Title: Rattus norvegicus Dnajc8 (DnaJ homolog subfamily C member 8)

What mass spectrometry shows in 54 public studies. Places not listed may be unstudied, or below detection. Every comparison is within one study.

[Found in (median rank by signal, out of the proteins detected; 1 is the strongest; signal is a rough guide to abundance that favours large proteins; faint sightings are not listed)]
• spleen — rank 470 of 2600 (1 study)
• INS-1 cells — rank 670 of 5000 (1 study)
• left atrium — rank 1100 of 5600 (1 study)
• INS-1 832/13 cells — rank 830 of 3200 (1 study)
• R28 cells — rank 960 of 4200 (1 study)
• INS-1E cells — rank 1200 of 6300 (2 studies, 990 to 1400)
• cardiomyocytes — rank 1200 of 4700 (2 studies, 1100 to 1200)
• left ventricle — rank 1300 of 5400 (1 study)
• lung — rank 1300 of 5100 (3 studies, 920 to 1800)
• right atrium — rank 1300 of 5700 (1 study)
• ependymal cells — rank 610 of 1100 (1 study)
• right ventricle — rank 1300 of 5300 (1 study)
• oligodendrocyte precursor cells — rank 1100 of 3400 (1 study)
• PC12 cells — rank 1100 of 2900 (2 studies, 870 to 1300)
• lateral septum — rank 1200 of 3800 (1 study)
• heart primordium — rank 1800 of 7200 (1 study)
• visual cortex — rank 960 of 1900 (1 study)
• thymus — rank 1400 of 3800 (1 study)
• primitive heart tube — rank 2100 of 7100 (1 study)
• glomerulus — rank 2000 of 6200 (1 study)
• astrocytes — rank 1600 of 3700 (1 study)
• submandibular gland — rank 1800 of 4700 (1 study)
• kidney — rank 1900 of 5100 (5 studies, 1300 to 2900)
• frontal cortex — rank 2300 of 6700 (1 study)
• testis — rank 1500 of 2900 (3 studies, 1100 to 2400)
• RCS cells — rank 1700 of 3400 (1 study)
• kidney tubules — rank 2300 of 5900 (1 study)
• neurointermediate lobe of pituitary — rank 2700 of 7400 (2 studies, 1900 to 3500)
• cultured neuronal cells — rank 2600 of 6300 (1 study)
• cortical neurons — rank 2200 of 4700 (1 study)
• heart — rank 2100 of 4000 (5 studies, 800 to 2700)
• cerebellum molecular layer — rank 2400 of 5100 (1 study)
• brain — rank 2500 of 5500 (2 studies, 1800 to 3300)
• liver — rank 2200 of 3700 (5 studies, 1400 to 4200)
• hippocampus — rank 2700 of 5600 (5 studies, 2200 to 3400)
• heart left ventricle — rank 2100 of 3300 (1 study)
• spermatids — rank 2500 of 4200 (1 study)
• nucleus accumbens — rank 2700 of 4600 (1 study)
• atrial cardiomyocytes — rank 2700 of 4400 (1 study)
• medial prefrontal cortex — rank 2800 of 4500 (1 study)
• spermatocytes — rank 2700 of 4300 (1 study)
• bone marrow mesenchymal stromal cells — rank 3600 of 7300 (1 study)
• spinal cord — rank 3400 of 6200 (3 studies, 2200 to 4100)
• NR8383 cells — rank 3400 of 6000 (1 study)
• cerebellar white matter — rank 3100 of 4900 (1 study)
• trigeminal ganglion — rank 3100 of 4800 (1 study)

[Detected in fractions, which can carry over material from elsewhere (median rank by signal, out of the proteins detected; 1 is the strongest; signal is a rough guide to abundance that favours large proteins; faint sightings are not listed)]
• forebrain, nucleus — rank 190 of 850 (1 study)
• INS-1E cells, cytoplasm — rank 990 of 6800 (1 study)
• INS-1E cells, nucleus — rank 1600 of 9300 (1 study)
• INS-1E cells, membranes — rank 2300 of 9300 (1 study)

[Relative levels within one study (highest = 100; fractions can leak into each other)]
• spleen 100, lung 40, testis 35, kidney 24, down to skeletal muscle 8
• lung 100, testis 70, skeletal muscle 58, kidney 49
• fractions of INS-1E cells: cytoplasm 100, nucleus 51, whole 47, membranes 22

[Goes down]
• doxorubicin vs saline — hearts of young Sprague-Dawley rats, males and females pooled — 2.2x (n=6)

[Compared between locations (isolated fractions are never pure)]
• cytoplasm vs total lysate — Rattus norvegicus INS-1E cells — 1.5x higher (n=3)
• membrane fraction vs total lysate — Rattus norvegicus INS-1E cells — 2.4x lower (n=3)
• lung vs kidney — Rattus norvegicus — 1.9x higher (n=4)